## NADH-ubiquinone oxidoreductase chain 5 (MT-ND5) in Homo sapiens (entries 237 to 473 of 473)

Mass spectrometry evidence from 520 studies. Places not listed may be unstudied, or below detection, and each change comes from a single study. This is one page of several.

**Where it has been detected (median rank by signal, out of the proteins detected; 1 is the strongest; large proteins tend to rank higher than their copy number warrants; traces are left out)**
  U-87 MG cells | no. 3900 of 7400 (1 study)
  HaCaT cells | no. 4300 of 9000 (2 studies, 4200 to 4300)
  HEK293 cells | no. 3800 of 7100 (24 studies, middle half 3100 to 4800)
  RCC4 cells | no. 3600 of 6300 (1 study)
  T47D cells | no. 3400 of 5600 (3 studies, 2100 to 3600)
  naive T cells | no. 3400 of 5400 (1 study)
  LNCaP cells | no. 3600 of 6100 (6 studies, 1500 to 4400)
  bladder cancer cell lines | no. 3200 of 4900 (1 study)
  SW480 cells | no. 4300 of 8500 (3 studies, 3300 to 4400)
  DLD-1 cells | no. 4400 of 8900 (3 studies, 3000 to 4600)
  MCF7 cells | no. 3800 of 6800 (10 studies, middle half 2900 to 4000)
  BT-474 cells | no. 4100 of 7700 (2 studies, 3500 to 4700)
  colorectal cancer organoids | no. 3700 of 6300 (2 studies, 3500 to 3900)
  aortic endothelial cells | no. 4300 of 8600 (1 study)
  22Rv1 cells | no. 3600 of 6000 (4 studies, 2600 to 4600)
  kidney tubules | no. 3300 of 5000 (1 study)
  MM1 cells | no. 3600 of 5900 (3 studies, 3000 to 3900)
  H441 cells | no. 4100 of 7700 (2 studies, 4000 to 4300)
  A673 cells | no. 3600 of 5900 (2 studies, 3300 to 3900)
  brain microvascular endothelial cells | no. 3500 of 5300 (1 study)
  U251 cells | no. 3900 of 6600 (2 studies, 3300 to 4400)
  stem cell-derived islets | no. 3300 of 4700 (1 study)
  SK-N-BE(2) cells (Homo sapiens with Human alphaherpesvirus 3) | no. 3600 of 5600 (1 study)
  differentiated neural progenitor cells | no. 3700 of 5900 (1 study)
  HCT-15 cells | no. 3500 of 5400 (1 study)
  Calu-3 cells | no. 4100 of 7400 (2 studies, 4000 to 4300)
  WM239A cells | no. 4000 of 7100 (1 study)
  SK-N-BE(2) cells | no. 3900 of 6600 (2 studies, 3100 to 4600)
  prostate cancer cells | no. 4400 of 8400 (2 studies, 3400 to 5300)
  KG-1 cells | no. 3700 of 6000 (1 study)
  SK-MEL-147 cells | no. 4300 of 8000 (1 study)
  A375R cells | no. 3700 of 5600 (1 study)
  SW620 cells | no. 4100 of 7200 (2 studies, 2900 to 5400)
  breast tumor | no. 3600 of 5400 (2 studies, 2800 to 4400)
  OCI-AML5 cells | no. 3700 of 5900 (1 study)
  bronchial epithelial cells | no. 3600 of 5500 (1 study)
  Calu-3 cells (Homo sapiens with Severe acute respiratory syndrome coronavirus 2) | no. 4200 of 7400 (4 studies, 900 to 4500)
  HEK293 Flp-In cells | no. 4500 of 8400 (1 study)
  THP-1 cells | no. 3800 of 6100 (2 studies, 3500 to 4200)
  Jurkat cells | no. 4300 of 7500 (5 studies, 3700 to 5300)
  MFM223 and MDA-MB-231 cells | no. 4100 of 6900 (1 study)
  mobilized peripheral blood CD34+ cells | no. 4500 of 8300 (1 study)
  bronchial epithelial cells (Homo sapiens with Severe acute respiratory syndrome coronavirus 2) | no. 3600 of 5400 (1 study)
  iPSC-derived macrophages | no. 4000 of 6400 (2 studies, 2200 to 5800)
  neural stem cells | no. 4500 of 8400 (2 studies, 3500 to 5500)
  Flp-In T-REx 293 cells | no. 4500 of 8300 (1 study)
  prefrontal cortex | no. 4600 of 8500 (1 study)
  blood neutrophils | no. 3500 of 5000 (1 study)
  PLB-985 cells | no. 3800 of 5900 (1 study)
  Ramos cells | no. 4100 of 6700 (2 studies, 3600 to 4600)
  medulloblastoma | no. 4400 of 7700 (2 studies, 4000 to 4800)
  iPSC-derived astrocytes | no. 3900 of 6000 (2 studies, 3500 to 4400)
  leukemic stem/progenitor cells | no. 4500 of 7800 (1 study)
  iPSC-derived cardiac cells | no. 4200 of 6800 (1 study)
  LS174T cells | no. 3900 of 6000 (1 study)
  endothelial colony forming cells | no. 4600 of 8300 (1 study)
  MRC-5 cells | no. 3900 of 5900 (1 study)
  OVCAR-8 cells | no. 4200 of 6600 (1 study)
  tumor pericytes | no. 3800 of 5600 (1 study)
  ML-2 cells | no. 3900 of 5800 (1 study)
  astrocytes | no. 3900 of 5600 (1 study)
  pancreatic tumor | no. 4500 of 7600 (1 study)
  glioma stem cells | no. 4800 of 8500 (2 studies, 4400 to 5100)
  SD-1 cells | no. 3900 of 5700 (1 study)
  Huh7 cells (Homo sapiens with MERS coronavirus) | no. 4300 of 6900 (1 study)
  HEL92.1.7 cells | no. 4000 of 5800 (1 study)
  Kasumi-1 cells | no. 4000 of 5900 (1 study)
  MRC-5 cells (Homo sapiens with Simian adenovirus Y25 with Severe acute respiratory syndrome coronavirus 2) | no. 4000 of 5900 (1 study)
  LS180 cells | no. 5500 of 11000 (1 study)
  medulloblastoma tumor | no. 4800 of 8300 (1 study)
  GAMG cells | no. 4400 of 7000 (2 studies, 4300 to 4600)
  AGS cells | no. 4300 of 6500 (2 studies, 3500 to 5000)
  glioblastoma | no. 4800 of 8300 (2 studies, 3600 to 6100)
  SKOV3-IP1 cells | no. 4200 of 6300 (1 study)
  EOL-1 cells | no. 4100 of 5900 (1 study)
  A431 cells | no. 4800 of 8000 (2 studies, 4000 to 5600)
  pericytes | no. 4400 of 6500 (1 study)
  AsPC-1 cells | no. 4400 of 6700 (1 study)
  KG-1a cells | no. 4200 of 6000 (1 study)
  SK-MEL-2 cells | no. 4400 of 6600 (1 study)
  PEO1 cells | no. 4300 of 6300 (1 study)
  induced pluripotent stem cells | no. 4900 of 7800 (7 studies, 2300 to 5400)
  OV81.2 cells | no. 4700 of 7200 (1 study)
  SNU-423 cells | no. 4500 of 6600 (1 study)
  LPS141 cells | no. 5100 of 8200 (1 study)
  Huh7 cells (Homo sapiens with SARS coronavirus) | no. 4500 of 6500 (1 study)
  lung | no. 4800 of 7300 (2 studies, 4000 to 5600)
  placenta barrier model | no. 4700 of 7000 (1 study)
  MDA-MB-468 cells | no. 4600 of 6700 (3 studies, 3000 to 6000)
  exocrine pancreas | no. 4700 of 6700 (1 study)
  SW1463 cells | no. 5300 of 8600 (1 study)
  Ewing sarcoma cells | no. 4900 of 7300 (1 study)
  cultured breast cell line | no. 4800 of 6900 (1 study)
  mammary xenograft tumor (Homo sapiens with Mus musculus) | no. 5400 of 8300 (1 study)
  iPSC-derived retinal pigment epithelium | no. 5200 of 7600 (1 study)
  LS1034 cells | no. 5400 of 7900 (1 study)
  iPSC-derived dopaminergic neurons | no. 5700 of 8800 (1 study)
  SNU-C5 cells (Homo sapiens with Escherichia coli) | no. 5900 of 9100 (1 study)
  head and neck squamous cell carcinoma tumor | no. 6000 of 9200 (1 study)
  A549 cells (Homo sapiens with Influenza A virus) | no. 5800 of 8600 (1 study)
  1321N1 cells | no. 7000 of 11000 (1 study)

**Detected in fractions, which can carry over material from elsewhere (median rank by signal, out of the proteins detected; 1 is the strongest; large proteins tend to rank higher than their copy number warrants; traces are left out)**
  angular gyrus, Sarkosyl-soluble fraction | no. 250 of 4000 (1 study)
  brain white matter, myelin | no. 330 of 4600 (1 study)
  P493-6 cells, membranes | no. 270 of 2700 (1 study)
  skeletal muscle, mitochondria-enriched fraction | no. 230 of 1100 (1 study)
  dermal fibroblasts, extracellular matrix | no. 270 of 1400 (1 study)
  angular gyrus, sarkosyl-insoluble fraction | no. 740 of 7500 (1 study)
  lung adenocarcinoma cell lines, membranes | no. 430 of 2200 (1 study)
  induced pluripotent stem cells, mitochondria-enriched membranes | no. 530 of 3300 (1 study)
  HCT116 cells, mitochondria | no. 530 of 2700 (1 study)
  SK-N-AS cells, plasma membrane | no. 710 of 4400 (1 study)
  U2OS cells, mitochondria-enriched membranes | no. 700 of 3900 (1 study)
  middle frontal gyrus, membranes | no. 500 of 1700 (1 study)
  neuroblastoma xenograft, plasma membrane | no. 800 of 4300 (1 study)
  HEK293T cells, mitochondria | no. 660 of 2800 (2 studies, 630 to 690)
  umbilical vein endothelial cells, mitochondria | no. 820 of 2900 (1 study)
  HAP1 cells, mitochondria | no. 790 of 2700 (1 study)
  U2OS cells, mitochondrial membranes | no. 920 of 3600 (1 study)
  HCT116 cells, nucleus | no. 1100 of 4700 (1 study)
  SH-SY5Y cells, mitochondria | no. 860 of 3000 (1 study)
  IMR-90 cells, insoluble fraction | no. 1600 of 7300 (1 study)
  glioblastoma cells, mitochondria-associated membranes | no. 2000 of 7500 (1 study)
  IMR-90 cells, soluble fraction | no. 1900 of 7100 (1 study)
  cerebral cortex, microvessels | no. 1800 of 6100 (1 study)

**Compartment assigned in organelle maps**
  mitochondrion | U2OS cells, NCI-H1568 cells, NCI-H1975 cells, NCI-H2009 cells, Flp-In 293 cells, liver, SGBS adipocytes, iNeurons, A549 cells
  mitochondrial membrane | HCC827 cells, MCF7 cells, NCI-H322 cells

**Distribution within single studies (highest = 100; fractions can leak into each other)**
  thyroid cancer cells 100, central nervous system cancer cell lines 88, pleura cancer cell lines 78, upper aerodigestive tract cancer cell lines 71, down to haematopoietic and lymphoid cancer cell lines 30
  SK-BR-3 cells 100, MCF7 cells 68, LCC2 cells 67, HCC1569 cells 60, down to HCC1937 cells 38
  hepatocytes 100, Kupffer cells 95, liver sinusoidal endothelial cells 30, hepatic stellate cells 24
  HL-60 cells 100, MV4-11 cells 58, OCI-AML3 cells 58, SIG-M5 cells 57, down to RS4;11 cells 23
  COG-LL-402h cells 100, MHH-CALL-4 cells 89, COG-LL-355h cells 83, CCRF-SB cells 83, down to BE-13 cells 34
  KYSE-270 cells 100, TT cells 76, SU.86.86 cells 59, COR-L24 cells 35
  MCF7 cells 100, SK-MEL-2 cells 82, NCI-H2030 cells 80, NCI-H1975 cells 77, down to K562 cells 31
  PANC-1 cells 100, HPAC cells 77, MIA PaCa-2 cells 75, SW1990 cells 66, down to Panc 10.05 cells 25
  fractions of MDA-MB-231 cells: motile vesicles 100, blebbisomes 68, large extracellular vesicles 39

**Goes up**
  22Rv1 prostate cancer cells vs benign RWPE-1 cells, both in MEM, in human 22Rv1 prostate cancer cells vs human RWPE-1 benign prostate epithelial cells: 1.6× (n=3)
  osteogenic induction for 14 days vs growth medium (day 0), mock control cells, in human ASC/TERT1 adipose-derived mesenchymal stem cells carrying an empty vector: 3.1× (n=3)
  adipogenic differentiation (14 days) vs undifferentiated, in human bone marrow-derived mesenchymal stromal cells expanded in culture: 3.5× (n=5)
  alpha variant SARS-CoV-2 (7 days) vs not infected, in human Calu-3 lung adenocarcinoma cells: 1.4× (n=3)
  TWS119 (7 µmol/L) vs DMSO, in chronically stimulated human primary CD8+ T cells expanded in culture: 1.7× (n=3)
  cortical organoids (IDMA medium) vs undifferentiated iPSCs, in 10-week cortical organoids differentiated from human induced pluripotent stem cells vs human induced pluripotent stem cells (UCLiOO017-A-1 line): quantified only in IDMA organoid (n=3)
  cortical organoids (BrainPhys medium) vs undifferentiated iPSCs, in 10-week cortical organoids differentiated from human induced pluripotent stem cells vs human induced pluripotent stem cells (UCLiOO017-A-1 line): quantified only in BrainPhys organoid (n=3)
  rosiglitazone vs solvent control, in adipocytes differentiated in culture from stromal vascular fraction cells of human subcutaneous adipose tissue: 1.8× (n=7)
  YRDC knockdown vs control knockdown, both in high threonine medium, in human GSC456 glioblastoma stem cells: 1.5× (n=4)
  BRG1 knockout after 8 months vs early time point, in human HCT116 colorectal cancer cells: 1.5× (n=2)
  AAV5 triple transfection (72 h) vs mock transfection, in human FreeStyle 293-F (HEK293) suspension cells: 1.7× (n=3)
  Torin2 (24 h) vs DMSO, in human HMC3 microglial cells: 2.3× (n=3)
  replicative senescent vs proliferative, in NP-40-insoluble fraction of human IMR90 lung fibroblasts: 1.6× (n=4)
  replicative senescent vs proliferative, both ATP-supplemented, in NP-40-insoluble fraction of human IMR90 lung fibroblasts: 2× (n=4)
  Ngn2-induced neurons (18 days) vs hiPSCs, in human hiPSC-derived Ngn2-induced neurons vs human hiPSCs: 3.3× (n=2)
  day 4 vs day 0 of neuronal differentiation, in H9 human embryonic stem cells differentiating into induced neurons by NGN2 induction: 1.7× (n=2)
  day 6 vs day 0 of neuronal differentiation, in H9 human embryonic stem cells differentiating into induced neurons by NGN2 induction: 1.9× (n=2)
  day 8 vs day 0 of neuronal differentiation, in H9 human embryonic stem cells differentiating into induced neurons by NGN2 induction: 2.3× (n=2)
  day 10 vs day 0 of neuronal differentiation, in H9 human embryonic stem cells differentiating into induced neurons by NGN2 induction: 2.8× (n=2)
  day 12 vs day 0 of neuronal differentiation, in H9 human embryonic stem cells differentiating into induced neurons by NGN2 induction: 3.2× (n=2)
  day 7 of neuronal induction vs undifferentiated iPSCs, in human iPSC-derived cells carrying doxycycline-inducible NGN2, cultured feeder-free: 1.9× (n=3)
  day 14 of neuronal induction vs undifferentiated iPSCs, in human iPSC-derived cells carrying doxycycline-inducible NGN2, cultured feeder-free: 2× (n=3)
  day 7 of neuronal differentiation vs undifferentiated iPSCs, in human KOLF2.1J iPSCs differentiated into neurons in culture: 5.2× (n=5)
  day 10 of neuronal differentiation vs undifferentiated iPSCs, in human KOLF2.1J iPSCs differentiated into neurons in culture: 2.8× (n=5)
  day 14 of neuronal differentiation vs undifferentiated iPSCs, in human KOLF2.1J iPSCs differentiated into neurons in culture: 3.6× (n=5)
  day 21 of neuronal differentiation vs undifferentiated iPSCs, in human KOLF2.1J iPSCs differentiated into neurons in culture: 3.9× (n=5)
  day 28 of neuronal differentiation vs undifferentiated iPSCs, in human KOLF2.1J iPSCs differentiated into neurons in culture: 2.8× (n=5)
  PMA vs untreated, in SNORD127-inactivated cells, in human K562 cells with SNORD127 gene inactivated: 2.3× (n=3)
  PMA vs untreated, in SNORD98-inactivated cells, in human K562 cells with SNORD98 gene inactivated: 1.8× (n=4)
  PMA vs untreated, in SNORD91A-inactivated cells, in human K562 cells with SNORD91A gene inactivated: 1.8× (n=4)
  imatinib-resistant ImR vs parental K562, both drug-free, in human K562 chronic myeloid leukemia cells and their imatinib-resistant derivative ImR: 1.4× (n=4)
  differentiation day 1 (24 h) vs proliferating myoblasts (day -1), in immortalized human KM155C25 skeletal muscle satellite cells: 1.3× (n=3)
  differentiation day 3 (72 h) vs proliferating myoblasts (day -1), in immortalized human KM155C25 skeletal muscle satellite cells: 1.7× (n=3)
  differentiation day 4 (96 h) vs proliferating myoblasts (day -1), in immortalized human KM155C25 skeletal muscle satellite cells: 1.8× (n=3)
  RMC-7977 (168 h) vs DMSO, in human PANC-1 pancreatic cancer cells: 1.8× (n=3)
  day 3 vs day 0 of neuronal induction, 3D culture, in human ReNcell neural stem cells differentiated into neurons: 1.4× (n=2)
  day 8 vs day 0 of neuronal induction, 3D culture, in human ReNcell neural stem cells differentiated into neurons: 1.4× (n=2)
  day 18 vs day 0 of neuronal induction, 3D culture, in human ReNcell neural stem cells differentiated into neurons: 1.3× (n=2)
  long-term endurance training vs untrained, in men, in vastus lateralis skeletal muscle of adult men: 1.5× (n=9)
  hypoxia vs normoxia, both at pH 7.4, in human SW1222 colorectal cancer cells: 1.9× (n=3)
  PMA-differentiated M0 macrophages vs undifferentiated THP-1 monocytes, in PMA-differentiated human THP-1 macrophages vs human THP-1 cells: 3.8× (n=3)

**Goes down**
  adrenocortical tumour vs normal adrenal tissue, in adrenal gland tissue from children: 1.9× (n=32)
  DZNep vs vehicle, SARS-CoV infected, in primary normal human bronchial epithelial cells (NHBE) grown in culture: 1.7× (n=6)
  colorectal cancer tumor vs adjacent normal tissue, in colon tissue from colorectal cancer patients: 2× (n=45)
  STOML2 knockout vs wild type, in mitochondria isolated from cultured human cells: 1.7× (n=3)
  doxycycline-induced anti-PRSS35 shRNA vs anti-PRSS35 shRNA without doxycycline (DMSO), in extracellular matrix purified from cultured human dermal fibroblasts with inducible shRNA, treated with sorbitol: 1.6× (n=3)
  GC7 vs untreated, in human DU145 prostate cancer cells: 2.4× (n=3)
  cerebral amyloid angiopathy vs non-demented controls (Braak 0-3), in frontal cortex tissue homogenates from human donors: 1.5× (n=5)
  5 µM FRB44 vs untreated, in patient-derived GNS166 glioma stem cells cultured as adherent neural stem cell cultures: 1.8× (n=4)
  MFN2 knockout vs wild type, in human HEK293 cells: 1.8× (n=5)
  ATP5F1B knockout vs wild type, in human HEK293 cells: quantified only in Wild type (n=3)
  SDHA knockout vs control, in human HEK293 cells: 1.8× (n=3)
  doxycycline-induced wild-type AFG3L2 vs uninduced (DMSO), in human HEK cells with inducible His-tagged AFG3L2: 1.7× (n=5)
  doxycycline-induced SPG7 E409Q vs uninduced (DMSO), in human HEK cells with inducible His-tagged SPG7: 1.5× (n=5)
  CRISTA (SMIM26) knockout vs scramble control, in mitochondria isolated from human HEK293T cells: 2.3× (n=4)
  DMAC1 knockout vs wild type, in human HEK293T cells: quantified only in wild type (n=3)
  NDUFA8 knockout vs wild type, in human HEK293T cells: 2× (n=3)
  NDUFAF1 knockout vs wild type, in human HEK293T cells: 2.1× (n=3)
  NDUFAF4 knockout vs wild type, in human HEK293T cells: 1.8× (n=3); this study has 4 more such comparisons
  HNF4A DNA-binding domain deletion vs wild type, at day 16, in immature hepatocytes (day 16 of differentiation) derived from human embryonic stem cells: 2.8× (n=4)
  elesclomol with CuCl2 vs vehicle (DMSO), in human HT-1080 fibrosarcoma cells: 1.5× (n=3)
  hydrogen peroxide (2 h, lysed 24 h later) vs untreated, in proliferative early-passage human IMR90 lung fibroblasts: 2.1× (n=3)
  hepatocellular carcinoma tumor vs adjacent non-tumor tissue, in liver tissue from patients with hepatocellular carcinoma: 2.9× (n=124)
  GC7 vs untreated, in human LNCaP prostate cancer cells: 1.6× (n=3)
  CL1-5 cell line vs CL1-0 cell line, in membrane proteins from human lung adenocarcinoma cell lines: 2× (n=3)
  TR-57 (150 nM, 48 h) vs DMSO vehicle, in human MDA-MB-231 triple-negative breast cancer cells: 4.3× (n=11)
  HPV8 E7 expression vs empty vector, in human N/TERT keratinocytes grown on fibronectin-coated dishes for 96 h: quantified only in Empty vector (n=6)
  JWJ-01-306 (5 days) vs DMSO, in human pancreatic ductal adenocarcinoma cells: 1.6× (n=3)
  β-boswellic acid (50 µM, 48 h) vs untreated, in human PC-3 prostate cancer cells: 1.7× (n=3)
  HFrEF without right ventricular dysfunction vs non-failing donor hearts, in right ventricular myocardium of human hearts: 1.5× (n=10)
  HFrEF with right ventricular dysfunction vs non-failing donor hearts, in right ventricular myocardium of human hearts: 1.5× (n=10)
  10 µM TCBPA vs DMSO (8 days), in in vitro differentiated human SGBS adipocytes: 1.6× (n=4)
  differentiated vs undifferentiated, wild type, in human SH-SY5Y neuroblastoma cells: 6× (n=3)
  differentiation for 10 days vs undifferentiated, wild type, in human SH-SY5Y neuroblastoma cells: 2.7× (n=3)
  500 nM decitabine vs untreated, in human SKOV3-IP1 ovarian cancer cells: 2.5× (n=3)
  32 °C vs 37 °C in non-silencing control cells, in human U-2 OS osteosarcoma cells: 1.5× (n=4)
  32 °C vs 37 °C in CPSF6 knockdown cells, in human U-2 OS osteosarcoma cells: 1.6× (n=4)

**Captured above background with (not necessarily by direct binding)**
  HA-SARS-CoV-2 ORF3 pull-down vs control pull-down, in anti-HA pull-downs from human A549 cells expressing HA-tagged viral proteins: quantified only in SARS2 ORF3 (n=4)
  HA-SARS-CoV ORF3a pull-down vs control pull-down, in anti-HA pull-downs from human A549 cells expressing HA-tagged viral proteins: quantified only in SARS ORF3a (n=4)
  TMEM126A-Flag pull-down vs wild-type control, digitonin, in anti-FLAG pull-downs from human cultured cells: quantified only in TMEM126A-Flag Dig (n=3)
  NDUFA9 pull-down vs mitochondrial-targeted control, empty vector, DMSO, in streptavidin pull-downs of mitochondrial fractions from human cultured cells expressing TurboID (BF) fusions: 3.1× (n=3)
  x-alk-IAA probe with UV vs DMSO vehicle, in neutravidin pull-downs of clicked probe-labeled proteins from human epithelial cancer cells: quantified only in x-alk-IAA UV (n=4)
  x-alk-IAA probe with UV vs without UV, in neutravidin pull-downs of clicked probe-labeled proteins from human epithelial cancer cells: 2.6× (n=4)
  x-alk-TA probe with UV vs without UV, in neutravidin pull-downs of clicked probe-labeled proteins from human epithelial cancer cells: 3.2× (n=4)
  wild-type envelope pull-down vs control pull-down, in anti-FLAG pull-downs from human HaCaT keratinocytes expressing FLAG-tagged dengue virus envelope protein: quantified only in HaCaT WT E (n=3)
  E273T envelope pull-down vs control pull-down, in anti-FLAG pull-downs from human HaCaT keratinocytes expressing FLAG-tagged dengue virus envelope protein: quantified only in HaCaT E273T (n=3)
  FLAG-SFXN4 pull-down vs control pull-down, in anti-FLAG pull-downs from human HEK293 cells: 5.7× (n=3)
  PSMA4-BirA* pull-down vs BirA* alone, in streptavidin pull-downs from human HEK293T (Flp-In T-REx 293) cells with tetracycline-induced expression of the biotin ligase BirA*, grown with biotin: 5.5× (n=4)
  AFG3L2-His pull-down vs cells without His-tagged bait, in anti-His pull-downs from human HEK293T Flp-In T-REx cells after DSP cross-linking and digitonin lysis: 4.6× (n=4)
  AFG3L2 E408Q-His pull-down vs cells without His-tagged bait, in anti-His pull-downs from human HEK293T Flp-In T-REx cells after DSP cross-linking and digitonin lysis: 4.3× (n=4)
  NDP52 IP vs control IP, both irradiated, in human Group 3 medulloblastoma cells: 3.1× (n=3)
  probe 12 pull-down vs DMSO, in streptavidin pull-downs from human RAMOS cells labelled in cells with an alkyne probe: quantified only in acrylamide probe 12 (n=3)

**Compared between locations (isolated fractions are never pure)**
  density fraction 4 (endo-lysosomal-enriched EVs) vs fraction 1 (plasma membrane-enriched EVs), in extracellular vesicles isolated by density gradient from postmortem brain tissue of individuals with Alzheimer's disease: 2.8× higher (n=8)
  density fraction 7 (mitochondria-enriched EVs) vs fraction 4 (endo-lysosomal-enriched EVs), in extracellular vesicles isolated by density gradient from postmortem brain tissue of individuals with Alzheimer's disease: 7.4× higher (n=8)
  density fraction 8 vs fraction 1, in extracellular vesicles isolated by density gradient from postmortem brain tissue of individuals with Alzheimer's disease: 22× higher (n=5)
  membrane/organelle fraction vs cytosol, resting cells, in Homo sapiens CD4+ T cells: 16× higher (n=3)
  isolated cerebral vessels vs bulk cortical tissue, in cortical brain tissue of healthy adult humans: 3.5× higher (n=4)
  nuclear fraction vs cytoplasmic fraction, in Homo sapiens HEK293F cells: 6× higher (n=4)
  hepatic stellate cells vs hepatocytes, in Homo sapiens: 3× lower (n=3)
  liver sinusoidal endothelial cells vs hepatocytes, in Homo sapiens: 3.4× lower (n=3)
  MoVes vs small EVs, in extracellular vesicles from human MDA-MB-231 breast cancer cells: quantified only in MoVes (n=3)
  white matter vs cortex in control brain, in laser-microdissected formalin-fixed post-mortem human brain tissue: 2.5× lower (n=3)